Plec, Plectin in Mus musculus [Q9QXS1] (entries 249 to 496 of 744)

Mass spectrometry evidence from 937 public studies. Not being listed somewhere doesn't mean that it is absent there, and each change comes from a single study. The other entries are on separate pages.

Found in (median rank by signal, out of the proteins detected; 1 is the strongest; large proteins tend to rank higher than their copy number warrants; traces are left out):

• PMJ2-R cells | rank 160 of 370 (1 study)
• BMA3.1A7 cells | rank 610 of 5500 (1 study)
• epididymal white adipose tissue | rank 610 of 5500 (4 studies, 11 to 1300)
• caudate putamen | rank 320 of 1500 (1 study)
• spleen | rank 710 of 7000 (10 studies, middle half 140 to 1200)
• cultured hippocampal neurons | rank 570 of 4400 (1 study)
• leukemia stem cells | rank 670 of 6100 (2 studies, 420 to 930)
• forearm bone | rank 700 of 6400 (1 study)
• femur | rank 700 of 6200 (1 study)
• cardiac outflow tract | rank 700 of 6200 (1 study)
• tear fluid | rank 320 of 1300 (2 studies, 300 to 350)
• pelvis | rank 700 of 6100 (1 study)
• small mesenteric artery | rank 300 of 1100 (1 study)
• blood myeloid cells | rank 720 of 6000 (1 study)
• natural killer cells | rank 640 of 4600 (2 studies, 91 to 1200)
• synovial fluid | rank 420 of 2000 (1 study)
• IMG microglial cells | rank 840 of 7700 (2 studies, 830 to 840)
• saliva | rank 500 of 2700 (1 study)
• blastocyst | rank 630 of 4300 (4 studies, 280 to 1100)
• intestinal crypt (Paneth cell-enriched) | rank 300 of 1000 (1 study)
• intestinal juice | rank 180 of 360 (1 study)
• C2C12 myoblasts | rank 410 of 1700 (1 study)
• cerebellum | rank 590 of 3500 (12 studies, middle half 510 to 870)
• sperm | rank 680 of 4600 (2 studies, 460 to 890)
• Hoxb8-derived neutrophils | rank 630 of 3900 (1 study)
• neural progenitor cells | rank 690 of 4600 (2 studies, 670 to 720)
• hepatocytes | rank 640 of 3900 (5 studies, 15 to 2600)
• gonadal adipose tissue | rank 820 of 6400 (1 study)
• BV-2 cells | rank 800 of 6000 (5 studies, 210 to 1400)
• thymus | rank 920 of 7900 (2 studies, 890 to 950)
• medial forebrain bundle | rank 400 of 1500 (1 study)
• corpus callosum | rank 760 of 5100 (2 studies, 140 to 1400)
• afferent mesenteric lymph | rank 190 of 330 (1 study)
• pancreas | rank 920 of 7400 (2 studies, 670 to 1200)
• hippocampal graft (Homo sapiens with Mus musculus) | rank 940 of 7600 (1 study)
• brown adipose tissue | rank 710 of 4300 (11 studies, middle half 420 to 980)
• head | rank 820 of 5800 (1 study)
• nucleus accumbens | rank 450 of 1700 (4 studies, 76 to 1900)
• pancreatic cancer organoids | rank 790 of 5100 (1 study)
• pancreatic epithelial cells | rank 810 of 5400 (1 study)
• liver | rank 770 of 4800 (87 studies, middle half 250 to 1100)
• dendritic cells | rank 260 of 560 (1 study)
• Purkinje cells | rank 580 of 2600 (1 study)
• calvaria | rank 760 of 4600 (1 study)
• brainstem | rank 800 of 5000 (2 studies, 600 to 1000)
• Neuro-2a cells | rank 690 of 3500 (3 studies, 72 to 960)
• olfactory bulb | rank 720 of 3600 (3 studies, 360 to 890)
• embryonic stem cells | rank 850 of 5000 (25 studies, middle half 460 to 1100)
• hippocampal CA pyramidal cell layer | rank 770 of 3800 (1 study)
• activated T cells | rank 600 of 2300 (1 study)
• MutuDC cells | rank 1000 of 6400 (1 study)
• peritoneal macrophages | rank 1100 of 6800 (1 study)
• hypothalamus | rank 820 of 3900 (9 studies, middle half 340 to 1000)
• kidney cortex | rank 560 of 1800 (1 study)
• GT1-7 cells | rank 820 of 3700 (1 study)
• cancer-associated fibroblasts | rank 1000 of 5500 (1 study)
• neural stem cells | rank 820 of 3600 (4 studies, 270 to 1600)
• granulosa cells | rank 790 of 3200 (1 study)
• spermatocytes | rank 1200 of 7000 (1 study)
• Paneth cells (Mus musculus with Salmonella enterica) | rank 950 of 4600 (1 study)
• Paneth cells | rank 960 of 4600 (1 study)
• midbrain | rank 1000 of 5100 (1 study)
• bone marrow | rank 1200 of 6200 (3 studies, 190 to 1200)
• neural retina | rank 1200 of 6200 (2 studies, 260 to 2100)
• kidney | rank 1100 of 5500 (22 studies, middle half 270 to 1300)
• embryonic heart ventricle | rank 330 of 500 (1 study)
• cultured microglia | rank 1300 of 7000 (1 study)
• subcutaneous white adipose tissue | rank 1200 of 6100 (3 studies, 720 to 1800)
• splenic CD4+ T cells | rank 640 of 1700 (1 study)
• adipose tissue | rank 1300 of 6500 (1 study)
• spinal cord stem cell cultures | rank 1100 of 4900 (1 study)
• primary neurons | rank 1600 of 9200 (1 study)
• dentate gyrus granule cell layer | rank 1000 of 3700 (1 study)
• cortical neurons | rank 1200 of 4900 (7 studies, 54 to 2100)
• retina | rank 1200 of 4500 (11 studies, middle half 760 to 2000)
• fetal liver HSPCs | rank 1100 of 3800 (1 study)
• neuroblastoma tumor | rank 1700 of 8200 (2 studies, 1300 to 2100)
• LSK hematopoietic stem and progenitor cells | rank 760 of 1500 (1 study)
• ascites | rank 770 of 1500 (2 studies, 610 to 930)
• prostate | rank 1100 of 3100 (2 studies, 980 to 1300)
• hippocampal neurons | rank 1800 of 7300 (2 studies, 1500 to 2200)
• pancreatic islets | rank 1800 of 7200 (4 studies, 200 to 2000)
• reticulocytes | rank 970 of 2000 (1 study)
• kidney tubules | rank 1700 of 6100 (2 studies)
• round spermatids | rank 1800 of 6100 (2 studies, 1100 to 2500)
• bone marrow pro/pre-B cells | rank 1500 of 4200 (1 study)
• pluripotent stem cells | rank 2000 of 7000 (1 study)
• cerebrospinal fluid | rank 1000 of 1900 (3 studies, 790 to 1100)
• mini-oocytes | rank 1900 of 6000 (1 study)
• full-grown oocytes | rank 1600 of 3800 (2 studies, 1200 to 1900)
• Hoxb8 progenitor cells | rank 1800 of 4800 (1 study)
• hematopoietic progenitor cells | rank 2100 of 6600 (1 study)
• blood plasma | rank 1100 of 1700 (2 studies, 570 to 1600)
• gonadal white adipocytes | rank 2400 of 7600 (1 study)
• forebrain excitatory neurons | rank 1900 of 4700 (1 study)
• cortical neurons (Mus musculus with West Nile virus) | rank 2000 of 4800 (1 study)
• morula | rank 1900 of 4300 (2 studies, 1100 to 2700)
• urine | rank 1300 of 2000 (1 study)
• embryo | rank 2200 of 5400 (2 studies, 830 to 3500)
• primary hepatocytes | rank 2100 of 4900 (2 studies, 1700 to 2400)
• alveolar macrophages | rank 1900 of 4000 (1 study)
• oocytes | rank 1400 of 2000 (7 studies, 360 to 3000)
• liver-recruited macrophages | rank 2100 of 4600 (1 study)
• microglia | rank 2300 of 5200 (9 studies, middle half 720 to 2800)
• oocytes and preimplantation embryos | rank 1600 of 2600 (1 study)
• marginal zone B cells | rank 2300 of 4900 (1 study)
• splenic marginal zone B cells | rank 2300 of 4900 (1 study)
• embryonic cerebral cortex | rank 3200 of 6200 (2 studies, 3000 to 3400)
• late 1-cell embryo | rank 3200 of 5200 (2 studies, 2800 to 3600)
• splenic red pulp macrophages | rank 4000 of 6400 (1 study)

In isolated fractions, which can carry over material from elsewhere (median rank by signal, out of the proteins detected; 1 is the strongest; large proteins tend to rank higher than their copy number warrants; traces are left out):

• dermal microvascular endothelial cells, extracellular vesicles | rank 3 of 3300 (1 study)
• 9091 pancreatic cancer cells, culture medium | rank 4 of 2700 (1 study)
• embryonic fibroblasts, chromatin gradient fraction 4 | rank 4 of 1900 (1 study)
• cerebral cortex, synaptic membranes | rank 4 of 1100 (1 study)
• embryonic fibroblasts, chromatin gradient fraction 5 | rank 4 of 570 (1 study)
• RAW264.7 cells, phagosomes | rank 9 of 2800 (1 study)
• heart, decellularized extracellular matrix | rank 9 of 2600 (1 study)
• pancreatic ductal adenocarcinoma cells, integrin adhesion complexes | rank 4 of 420 (1 study)
• J774 macrophages, light membranes | rank 12 of 3100 (1 study)
• forebrain, integral membranes | rank 10 of 1900 (1 study)
• C2C12 myotubes, culture medium | rank 8 of 1200 (1 study)
• TKE2 cells, extracellular vesicles | rank 8 of 1200 (1 study)
• skeletal muscle, integral membranes | rank 8 of 1100 (1 study)
• spinal cord, insoluble fraction | rank 15 of 3800 (1 study)
• urinary bladder, integral membranes | rank 11 of 1800 (1 study)
• brain endothelial cells, culture medium | rank 13 of 2000 (1 study)
• MH-S cells, extracellular vesicles | rank 19 of 4300 (1 study)
• triceps brachii muscle, myofibrillar fraction | rank 7 of 460 (1 study)
• brain, membranes | rank 21 of 3900 (3 studies, 10 to 220)
• SCLC cells, extracellular vesicles | rank 17 of 2300 (1 study)
• gastrocnemius muscle, soluble fraction | rank 24 of 4300 (1 study)
• skeletal muscle, cytosol | rank 16 of 1500 (1 study)
• spleen, integral membranes | rank 20 of 2200 (1 study)
• brain, synaptoneurosomes | rank 29 of 4300 (1 study)
• cerebral cortex, synaptoneurosomes | rank 36 of 5500 (2 studies, 8 to 63)
• lung, integral membranes | rank 24 of 2200 (1 study)
• embryonic fibroblasts, chromatin gradient fraction 2 | rank 23 of 1900 (1 study)
• intestine, integral membranes | rank 24 of 1900 (1 study)
• brain, RNA-bound proteins (XRNAX) | rank 15 of 670 (1 study)
• embryonic fibroblasts, chromatin gradient fraction 3 | rank 19 of 990 (1 study)
• embryonic stem cells, mitotic chromosomes | rank 35 of 3100 (1 study)
• iKras PDAC cells, OOPS organic phase | rank 33 of 2600 (1 study)
• pancreatic cancer cells, culture medium | rank 35 of 2800 (1 study)
• small intestinal epithelial cells, membranes | rank 56 of 6400 (1 study)
• triceps brachii muscle, soluble fraction | rank 20 of 720 (1 study)
• hippocampus, FACS-sorted mossy fiber synaptosomes | rank 37 of 2400 (1 study)
• epiblast stem cells, chromatin | rank 51 of 4000 (1 study)
• C2C12 cells, cytoplasm | rank 73 of 6900 (1 study)
• 4T1 cells, extracellular vesicles | rank 30 of 1100 (1 study)
• pancreas, soluble fraction | rank 58 of 4000 (1 study)
• MC38 cells, culture medium | rank 39 of 1800 (1 study)
• 3T3-J2 fibroblasts, culture medium | rank 31 of 1100 (1 study)
• hepatic stellate cells, membranes | rank 59 of 3900 (1 study)
• cerebral cortex, synaptic fraction | rank 40 of 1700 (1 study)
• lung, insoluble fraction | rank 44 of 2000 (1 study)
• lens, membranes | rank 18 of 330 (1 study)
• hippocampus, autophagic vesicles | rank 43 of 1800 (1 study)
• skeletal muscle, myofibrillar fraction | rank 33 of 1100 (1 study)
• prostate dorsolateral lobe, extracellular matrix | rank 35 of 1200 (1 study)
• iKras PDAC cells, RNA-bound proteins (OOPS interface) | rank 48 of 2200 (1 study)
• bone marrow-derived dendritic cells, phagosomes | rank 50 of 2300 (1 study)
• lens, cytoskeleton | rank 16 of 200 (1 study)
• lung, soluble fraction | rank 50 of 1900 (1 study)
• bone marrow-derived macrophages, phagosomes | rank 56 of 2100 (1 study)
• embryonic fibroblasts, membranes | rank 75 of 3700 (1 study)
• C2C12 cells, nucleus | rank 94 of 5800 (1 study)
• primary myoblasts, cytoplasm | rank 79 of 3800 (1 study)
• early differentiated embryonic stem cells, chromatin | rank 85 of 4200 (1 study)
• heart left ventricle, soluble fraction | rank 82 of 3800 (1 study)
• primary hepatocytes, insoluble fraction | rank 76 of 2200 (1 study)
• brain, synaptic vesicles | rank 95 of 3100 (1 study)
• astrocytes, culture medium | rank 100 of 3400 (1 study)
• skeletal muscle, insoluble fraction | rank 77 of 1800 (1 study)
• 8661 pancreatic cancer cells, culture medium | rank 94 of 2600 (1 study)
• liver, extracellular matrix | rank 100 of 2800 (1 study)
• tail tendon, soluble fraction | rank 97 of 2600 (1 study)
• stem cells, chromatin | rank 130 of 4600 (1 study)
• tail tendon, high salt/SDS extract | rank 67 of 1100 (1 study)
• heart, membranes | rank 150 of 4900 (1 study)
• striatum synaptosomes, synaptosomes | rank 110 of 2500 (1 study)
• pancreas, extracellular matrix-enriched fraction | rank 76 of 1200 (1 study)
• lung, nuclear extract | rank 190 of 7400 (1 study)
• striatum, synaptic membranes | rank 120 of 3000 (1 study)
• bone marrow, cytoplasm | rank 200 of 7300 (1 study)
• intestinal organoids, mitochondria | rank 120 of 2700 (1 study)
• brain, synaptosomes | rank 110 of 1800 (1 study)
• bone marrow-derived macrophages, culture medium | rank 92 of 1200 (1 study)
• prefrontal cortex, synaptic membranes | rank 150 of 3100 (1 study)
• mesothelial cells, membranes | rank 220 of 6000 (1 study)
• small intestine, extracellular vesicles | rank 87 of 900 (1 study)
• liver, decellularized extracellular matrix | rank 34 of 140 (1 study)
• heart, integral membranes | rank 97 of 1100 (1 study)
• hippocampus, synaptic membranes | rank 160 of 2900 (1 study)
• dermal fibroblasts, culture medium | rank 100 of 1200 (2 studies, 27 to 180)
• brown adipose tissue, mitochondria | rank 170 of 2700 (2 studies, 46 to 290)
• pancreatic cancer cell lines, culture medium | rank 82 of 650 (1 study)
• liver, post-nuclear supernatant | rank 210 of 3800 (1 study)
• splenic dendritic cells, plasma membrane | rank 130 of 1400 (1 study)
• embryonic fibroblasts, cytoplasm | rank 160 of 2000 (1 study)
• cerebral cortex, synaptosomes | rank 290 of 6400 (2 studies, 29 to 560)
• small intestinal epithelial cells, cytosol | rank 270 of 4900 (1 study)
• cortical cultures, culture medium | rank 200 of 2500 (1 study)
• cortical cultures, culture medium (Mus musculus with Human alphaherpesvirus 1) | rank 210 of 2600 (1 study)
• bone marrow c-Kit+ cells, culture medium | rank 140 of 1000 (1 study)
• pancreatic cancer cells, cell surface | rank 110 of 590 (1 study)
• synaptosomes | rank 220 of 2300 (2 studies)
• fibroblasts, culture medium | rank 200 of 1900 (2 studies, 92 to 310)
• cerebellum, synaptic membranes | rank 250 of 3000 (1 study)
• pluripotent stem cells, chromatin | rank 370 of 5600 (1 study)
• brain, mitochondria | rank 290 of 3100 (1 study)
• T-cell blasts, T-cell immunological synaptosomes | rank 300 of 3300 (1 study)
• bone marrow, membranes | rank 490 of 8500 (1 study)
• embryonic stem cells, chromatin | rank 320 of 3500 (5 studies, 83 to 1000)
• Melan-a cells, culture medium | rank 160 of 850 (1 study)
• brain and spinal cord, myelin | rank 370 of 4400 (1 study)
• embryonic fibroblasts, culture medium | rank 260 of 2300 (2 studies, 210 to 320)
• neocortex, 80S ribosomes | rank 260 of 2200 (1 study)
• striatum, synaptosomes | rank 370 of 4300 (2 studies, 22 to 720)
• brain endothelial cells, extracellular vesicles | rank 410 of 4900 (1 study)
• primary hepatocytes, culture medium | rank 310 of 2900 (1 study)
• T-cell blasts, exosomes | rank 330 of 3100 (1 study)
• macrophages, ribosomes | rank 230 of 1400 (1 study)
• Tm1 cells, culture medium | rank 190 of 940 (1 study)
• liver, nuclear extract | rank 530 of 6500 (1 study)
• RAW264.7 cells, culture medium | rank 170 of 680 (1 study)
• skeletal muscle, soluble fraction | rank 360 of 3100 (1 study)
• MC3T3-E1 cells, matrix vesicles | rank 270 of 1600 (1 study)
• reprogrammed hepatocytes, culture medium | rank 270 of 1700 (1 study)
• sciatic nerve, myelin | rank 220 of 1000 (1 study)
• bone marrow neutrophils, neutrophil extracellular traps (Mus musculus with SFTS virus) | rank 460 of 4200 (1 study)
• brain, amyloid plaques | rank 180 of 610 (1 study)
• GT1-7 cells, mitochondria | rank 430 of 3400 (1 study)
• splenic dendritic cells, intracellular compartment | rank 280 of 1500 (1 study)
• frontal cortex, synaptosomes | rank 390 of 2800 (1 study)
• cytotoxic T cells, culture medium | rank 240 of 1000 (1 study)
• liver, cytoplasm | rank 610 of 6600 (1 study)
• induced regulatory T cells, cell surface | rank 360 of 2400 (1 study)
• hippocampus, synaptosomes | rank 530 of 4900 (4 studies, 31 to 790)
• inferior colliculus, synaptosome-enriched P2 fraction | rank 540 of 4700 (1 study)
• brown adipocytes, mitochondria | rank 450 of 3200 (1 study)
• forebrain excitatory neurons, nucleus | rank 370 of 2100 (1 study)
• bone marrow neutrophils, neutrophil extracellular traps | rank 600 of 4600 (1 study)
• hepatic stellate cells, cytosol | rank 530 of 3100 (1 study)
• Engelbreth-Holm-Swarm sarcoma, extracellular matrix | rank 390 of 1600 (1 study)
• embryonic stem cells, nuclear extract | rank 570 of 3200 (2 studies, 550 to 580)
• lung, extracellular vesicles | rank 520 of 2600 (1 study)
• hippocampus, cytosol | rank 910 of 7800 (1 study)
• heart, mitochondria | rank 520 of 2500 (2 studies, 190 to 860)